== Homo sapiens ANKS1A Ankyrin repeat and SAM domain-containing protein 1A (entries 1 to 246 of 492) ==

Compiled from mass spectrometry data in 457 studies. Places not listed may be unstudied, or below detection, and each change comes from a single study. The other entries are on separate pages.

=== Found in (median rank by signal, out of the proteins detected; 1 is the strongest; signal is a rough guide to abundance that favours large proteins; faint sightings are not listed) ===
- WM239A cells; #710 of 7200 (1 study)
- colon cancer cells; #810 of 6100 (1 study)
- UPMM2 cells; #610 of 3000 (1 study)
- K029A cells; #1100 of 6600 (1 study)
- UPMM3 cells; #800 of 3200 (1 study)
- SK-MEL-28 cells; #1400 of 7000 (2 studies, 720 to 2100)
- 92-1 cells; #940 of 2900 (1 study)
- MEL202 R625G-DEG cells; #1600 of 7900 (1 study)
- lung microvascular endothelial cells; #1200 of 4600 (1 study)
- SK-MEL-2 cells; #1500 of 6600 (1 study)
- iPSC-derived neuronal cells; #1800 of 7600 (1 study)
- myocardium; #1600 of 6000 (1 study)
- platelets; #1300 of 3500 (3 studies, 1200 to 1600)
- HCCLM3 cells; #1700 of 5800 (1 study)
- blood serum; #820 of 1300 (1 study)
- LM2 cells; #2000 of 7400 (1 study)
- HaCaT cells (Homo sapiens with Human alphaherpesvirus 1); #1900 of 6600 (1 study)
- blood platelets; #1400 of 3700 (2 studies, 1400 to 1500)
- UPMD2 cells; #1300 of 3200 (1 study)
- Merkel cell carcinoma xenograft tumor (Homo sapiens with Mus musculus); #2500 of 11000 (1 study)
- iPSC-derived neural cells; #2200 of 8300 (1 study)
- synovial membrane; #2100 of 7000 (1 study)
- KBM-7 cells; #2200 of 7500 (1 study)
- mesenchymal stem cells; #2200 of 7500 (1 study)
- Hep3B2.1-7 cells; #2100 of 6600 (1 study)
- D283 Med cells; #2500 of 9600 (1 study)
- placenta barrier model; #2200 of 7000 (1 study)
- kidney tubular epithelial cells; #2600 of 9200 (1 study)
- pleura; #2000 of 5500 (1 study)
- MCF7 and T47D cells; #2300 of 7400 (1 study)
- bronchoalveolar lavage fluid; #1900 of 4600 (1 study)
- NALM-6 cells; #2500 of 8100 (1 study)
- mesangial cells; #2300 of 6800 (1 study)
- bronchial epithelial cells (Homo sapiens with Severe acute respiratory syndrome coronavirus 2); #2100 of 5400 (1 study)
- osteosarcoma cells; #2400 of 7100 (1 study)
- vertebra bone marrow; #2100 of 5400 (1 study)
- BT-20 cells; #2600 of 8100 (1 study)
- kidney; #2300 of 6400 (1 study)
- OVCAR-8 cells; #2300 of 6300 (2 studies, 1600 to 3000)
- LS180 cells; #3000 of 11000 (1 study)
- pelvis bone marrow; #2200 of 5500 (1 study)
- dermal microvascular endothelial cells; #2400 of 6500 (1 study)
- Hs 578T cells; #2200 of 5500 (1 study)
- SCC13 cells; #2000 of 4400 (1 study)
- cultured adipocytes; #2300 of 6000 (1 study)
- melanoma; #2600 of 7400 (2 studies, 2500 to 2700)
- MDA-MB-468 cells; #2400 of 6200 (4 studies, 2000 to 3400)
- pluripotent stem cell-derived neurons; #2000 of 4100 (1 study)
- tumor; #2400 of 6200 (1 study)
- lentoid bodies; #2900 of 8700 (1 study)
- organotypic epidermis; #2500 of 6700 (1 study)
- iPSC-derived midbrain progenitor cells; #2500 of 6700 (1 study)
- endothelial colony forming cells; #2800 of 8300 (1 study)
- bronchial epithelial cells (Homo sapiens with Severe acute respiratory syndrome-related coronavirus); #2300 of 5400 (1 study)
- SNU-423 cells; #2600 of 6600 (1 study)
- esophagus; #1800 of 3400 (1 study)
- urothelial cells (Homo sapiens with BK polyomavirus); #2700 of 7500 (1 study)
- bronchial epithelial cells; #2400 of 5500 (1 study)
- iPSC-derived retinal pigment epithelium; #2800 of 7600 (1 study)
- Kasumi-1 cells; #1900 of 3600 (2 studies, 1600 to 2300)
- MD55A3 cells; #2800 of 7700 (1 study)
- urothelial cells; #2800 of 7500 (1 study)
- lung; #3000 of 8800 (3 studies, 3000 to 3500)
- THP-1 macrophages (Homo sapiens with Vaccinia virus); #2800 of 7200 (1 study)
- nasal epithelium ALI culture (Homo sapiens with Severe acute respiratory syndrome coronavirus 2); #2200 of 4300 (1 study)
- colorectal cancer organoids; #2600 of 6300 (2 studies, 2100 to 3200)
- embryonic stem cells; #3000 of 8100 (4 studies, 2600 to 4500)
- nasal epithelium ALI culture; #2200 of 4300 (1 study)
- 1321N1 cells; #3500 of 11000 (1 study)
- THP-1 macrophages; #2500 of 5500 (3 studies, 2400 to 3400)
- melanoma tumor; #1800 of 2700 (1 study)
- osteoblasts; #2900 of 7100 (1 study)
- OCI-Ly1 cells; #3100 of 7900 (1 study)
- NB1 cells; #3200 of 8300 (2 studies, 1400 to 4900)
- prostate cancer cells; #3400 of 9600 (1 study)
- induced pluripotent stem cells; #3100 of 7800 (12 studies, middle half 2400 to 4200)
- trophoblast stem cells; #2500 of 5200 (2 studies, 1900 to 3200)
- iPSC-derived astrocytes (Homo sapiens with JC polyomavirus); #3100 of 7600 (1 study)
- Ishikawa cells; #2900 of 6800 (1 study)
- Ramos cells; #2900 of 6700 (2 studies, 2000 to 3800)
- iPSC-derived cortical neurons; #2400 of 4600 (1 study)
- cerebral organoids; #2900 of 6800 (5 studies, 2800 to 3500)
- adrenal gland; #3000 of 6900 (2 studies, 2600 to 3300)
- skull bone marrow; #2400 of 4300 (1 study)
- liver endothelial cells; #3300 of 8400 (1 study)
- HaCaT cells; #3300 of 8400 (3 studies, 2200 to 4000)
- iPSC-derived cardiomyocytes; #3800 of 11000 (1 study)
- MelJuSo cells; #2900 of 6700 (1 study)
- giant cell tumor of bone cells; #3000 of 7000 (1 study)
- liver; #3000 of 7000 (3 studies, 1500 to 4400)
- glioma stem cells; #3300 of 8500 (2 studies, 3300 to 3400)
- iPSC-derived neurons; #3200 of 7500 (4 studies, 700 to 4300)
- pelvis; #2700 of 5400 (1 study)
- brain organoids (Homo sapiens with Oropouche virus); #2700 of 5200 (1 study)
- VCaP cells; #3100 of 7100 (1 study)
- luminal progenitor cells; #2900 of 5800 (1 study)
- cancer cell lines; #3100 of 6900 (2 studies, 2400 to 3900)
- bone marrow mesenchymal stem cells; #3100 of 7100 (1 study)
- induced neurons; #3100 of 6700 (4 studies, 1800 to 4000)
- SK-MEL-239 cells; #2600 of 4700 (1 study)
- SNU-C5 cells (Homo sapiens with Escherichia coli); #3600 of 9100 (1 study)
- AML cells; #2800 of 5700 (1 study)
- renal proximal tubular epithelial cells; #3300 of 7500 (1 study)
- U1 cells (Homo sapiens with Human immunodeficiency virus 1); #3100 of 6400 (1 study)
- vertebra; #2900 of 5700 (1 study)
- CD34+ hematopoietic stem/progenitor cells; #3200 of 7000 (1 study)
- NCI-H1568 cells; #3200 of 7200 (1 study)
- OVCAR-3 cells; #3600 of 8700 (2 studies, 3300 to 3800)
- renal proximal tubular epithelial cells (Homo sapiens with BK polyomavirus); #3300 of 7500 (1 study)
- SW1463 cells; #3600 of 8600 (1 study)
- iPSC-derived myoblasts; #2900 of 5700 (1 study)
- TIG-3 cells; #3200 of 6700 (1 study)
- embryoid bodies; #3300 of 7200 (1 study)
- ERα-CALUX cells; #2700 of 4700 (1 study)
- dermal lymphatic endothelial cells; #2700 of 4600 (1 study)
- epidermis of skin equivalent; #2400 of 3700 (1 study)
- midbrain organoids; #3100 of 6300 (1 study)
- pancreatic tumor; #3600 of 8200 (2 studies, 2900 to 4300)
- SNU-C5 cells; #3500 of 8000 (1 study)
- left ventricle; #3000 of 5600 (2 studies, 2600 to 3400)
- hepatic progenitor cells; #2300 of 3400 (1 study)
- Panc 10.05 cells; #2900 of 5500 (1 study)
- EGI-1 cells; #3000 of 5800 (1 study)
- iPSC-derived cardiac cells; #3300 of 6800 (1 study)
- pericytes; #3200 of 6500 (1 study)
- SCaBER cells; #2900 of 5400 (1 study)
- peripheral blood mononuclear cells; #3200 of 6500 (2 studies, 3000 to 3400)
- K562 cells; #3400 of 7100 (15 studies, middle half 2700 to 4400)
- kidney organoids; #2700 of 4200 (1 study)
- sperm; #3400 of 6800 (2 studies, 2800 to 3900)
- left atrium; #3000 of 5300 (1 study)
- U-937 cells; #3200 of 6100 (4 studies, 2000 to 3900)
- cortical organoids; #3000 of 5400 (2 studies, 2400 to 3700)
- prostate cancer organoids; #3500 of 7100 (1 study)
- JJN-3 cells; #3800 of 8400 (1 study)
- NCI-H660 cells; #4000 of 9500 (1 study)
- HT-29 cells; #3800 of 8300 (4 studies, 1800 to 5000)
- SK-BR-3 cells; #3200 of 5700 (2 studies, 2500 to 3800)
- pancreatic neuroendocrine neoplasm; #3500 of 7000 (1 study)
- liver sinusoidal endothelial cells; #3500 of 6800 (1 study)
- Calu-3 cells (Homo sapiens with Severe acute respiratory syndrome coronavirus 2); #3600 of 7400 (3 studies, 1800 to 3900)
- OECM-1 cells; #3400 of 6700 (1 study)
- hESC-derived organoids; #3600 of 7200 (1 study)
- lung endothelial cells; #3900 of 8500 (1 study)
- skeletal muscle; #3000 of 5100 (1 study)
- PC-3 cells; #3700 of 7500 (5 studies, 2400 to 4600)
- blood neutrophils; #2900 of 4800 (2 studies, 2500 to 3300)
- MRC-5 cells (Homo sapiens with Simian adenovirus Y25 with Severe acute respiratory syndrome coronavirus 2); #3300 of 5900 (1 study)
- MRC-5 cells; #3300 of 5900 (1 study)
- skin fibroblasts; #3500 of 6500 (2 studies, 2400 to 4500)
- Jurkat cells; #3700 of 7600 (6 studies, 2900 to 5200)
- iPSC-derived macrophages; #4100 of 9100 (1 study)
- HCT116 cells; #3500 of 6700 (13 studies, middle half 2900 to 4000)
- HEK293T cells; #3500 of 6700 (22 studies, middle half 3100 to 3800)
- RKO cells; #3600 of 7100 (4 studies, 3100 to 4200)
- U2OS cells; #3600 of 7000 (8 studies, middle half 3100 to 4100)
- blood outgrowth endothelial cells; #3900 of 8300 (1 study)
- SNU-387 cells; #3400 of 6300 (2 studies, 1600 to 5300)
- DAOY cells; #3600 of 7000 (1 study)
- right atrium; #3200 of 5300 (1 study)
- HepG2 cells; #3800 of 7700 (13 studies, middle half 3200 to 4400)
- PNT1A cells; #3200 of 5300 (1 study)
- SUM159PT cells; #3600 of 6800 (2 studies, 3100 to 4100)
- WaGa cells (Homo sapiens with Merkel cell polyomavirus); #2700 of 4000 (1 study)
- head and neck squamous cell carcinoma tumor; #4200 of 9200 (1 study)
- MDA-MB-231 cells; #3500 of 6600 (11 studies, middle half 2500 to 4100)
- Caco-2 cells; #3500 of 6300 (2 studies, 2900 to 4000)
- stem cell-derived cerebral organoids; #3300 of 5600 (1 study)
- brain; #3500 of 6300 (1 study)
- HPAC cells; #3500 of 6100 (1 study)
- LNCaP cells; #3800 of 7600 (2 studies, 3400 to 4200)
- kidney endothelial cells; #4100 of 8500 (1 study)
- OCI-AML2 cells; #3200 of 5200 (2 studies, 2600 to 3800)
- HEK293 cells; #3700 of 7100 (25 studies, middle half 2800 to 4400)
- iPSC-derived astrocytes; #3700 of 6900 (2 studies, 3600 to 3800)
- ARPE-19 cells; #4000 of 8300 (1 study)
- H441 cells; #3900 of 7700 (2 studies, 3600 to 4200)
- Calu-3 cells; #3800 of 7400 (2 studies, 3500 to 4200)
- GP2d cells; #3500 of 6200 (1 study)
- EBC-1 cells; #3700 of 7100 (1 study)
- MCF-7 cells; #3800 of 7300 (12 studies, middle half 3200 to 4400)
- 22Rv1 cells; #3700 of 6700 (3 studies, 3300 to 4400)
- SH-SY5Y cells; #4200 of 8600 (8 studies, middle half 3500 to 4600)
- HEK293A cells; #3000 of 4400 (1 study)
- medulloblastoma; #3900 of 7700 (2 studies, 3800 to 4100)
- Huh7 cells (Homo sapiens with SARS coronavirus); #3600 of 6500 (1 study)
- breast tumor; #3100 of 4900 (1 study)
- MOLM-13 cells; #3900 of 7600 (2 studies, 3700 to 4100)
- OV81.2 cells; #3800 of 7200 (1 study)
- Flp-In 293 cells; #4000 of 7700 (1 study)
- KG-1 cells; #3500 of 6000 (1 study)
- HFFF-TERT fibroblasts (Homo sapiens with human cytomegalovirus); #3900 of 7300 (1 study)
- colorectal tumor; #4500 of 10000 (1 study)
- medulloblastoma tumor; #4100 of 8300 (1 study)
- urinary bladder; #3100 of 4600 (1 study)
- HUVEC; #4200 of 8500 (3 studies, 4000 to 4200)
- pericytes (Homo sapiens with Human immunodeficiency virus 1 with Severe acute respiratory syndrome coronavirus 2); #3700 of 6500 (1 study)
- colon; #3500 of 5800 (2 studies, 2800 to 4200)
- mammary xenograft tumor (Homo sapiens with Mus musculus); #4200 of 8100 (1 study)
- LS1034 cells; #4100 of 7900 (1 study)
- GAMG cells; #3900 of 7000 (2 studies, 3500 to 4200)
- Huh7 cells; #4200 of 8200 (5 studies, 3300 to 5700)
- pluripotent stem cells; #3500 of 5600 (1 study)
- lymphoma cell lines; #4400 of 9100 (1 study)
- MV4-11 cells; #4200 of 8100 (2 studies, 3500 to 4800)
- SaOS-2 cells; #3900 of 7000 (1 study)
- brain endothelial cells; #4300 of 8500 (1 study)
- TT cells; #4200 of 8100 (1 study)
- ME-1 cells; #3600 of 5800 (1 study)
- Huh7 cells (Homo sapiens with MERS coronavirus); #3900 of 6900 (1 study)
- DLD-1 cells; #4500 of 8900 (3 studies, 3900 to 4700)
- BT-474 cells; #3700 of 6100 (3 studies, 3600 to 4100)
- THP-1 cells; #3700 of 6100 (8 studies, middle half 3500 to 3900)
- MM.1S cells; #4300 of 8300 (1 study)
- neural stem cells; #4400 of 8400 (2 studies, 4300 to 4500)
- cerebral cortex; #3500 of 5500 (1 study)
- NCI-H929 cells; #4400 of 8500 (1 study)
- cardiac endothelial cells; #4400 of 8400 (1 study)
- skin tumor; #3900 of 6500 (1 study)
- cultured breast cell line; #4000 of 6900 (1 study)
- iPSC-derived dopaminergic neurons; #4500 of 8800 (1 study)
- neutrophils; #3400 of 5000 (1 study)
- Caco-2 cells (Homo sapiens with Severe acute respiratory syndrome coronavirus 2); #4100 of 7400 (1 study)
- cervical squamous cell carcinoma cells; #3800 of 6300 (1 study)
- T-REx-293 cells; #4000 of 7100 (2 studies, 3500 to 4600)
- kidney tubules; #3400 of 5000 (1 study)
- glioblastoma cells; #4500 of 8700 (2 studies, 4400 to 4600)
- induced hepatocytes; #3700 of 5900 (1 study)
- KM12L4a cells; #3600 of 5600 (1 study)
- MEG-01 cells; #4200 of 7300 (2 studies, 4100 to 4200)
- metastatic pancreatic ductal adenocarcinoma tumor; #4100 of 7000 (1 study)
- LS174T cells; #3800 of 6000 (1 study)
- brain microvascular endothelial cells; #4000 of 6500 (2 studies, 3600 to 4400)
- HFFF-TERT fibroblasts (Homo sapiens with Human betaherpesvirus 5); #4300 of 7800 (1 study)
- A673 cells; #3900 of 6300 (1 study)
- Ewing sarcoma cells; #4200 of 7300 (1 study)
- foreskin fibroblasts; #4200 of 7200 (1 study)
- PL-21 cells; #3800 of 5700 (1 study)
- KURAMOCHI cells; #3500 of 5100 (1 study)
- SW1990 cells; #4200 of 7000 (1 study)
- Flp-In T-REx 293 cells; #4500 of 8300 (1 study)
- intestinal organoid monolayers (Homo sapiens with microbial community); #4000 of 6300 (1 study)
- MIA PaCa-2 cells; #4000 of 6500 (4 studies, 3400 to 5700)
- skin organoid epidermis; #4200 of 7100 (1 study)
- VL-17A cells; #3900 of 6100 (1 study)
- pericytes (Homo sapiens with Severe acute respiratory syndrome coronavirus 2); #4000 of 6500 (1 study)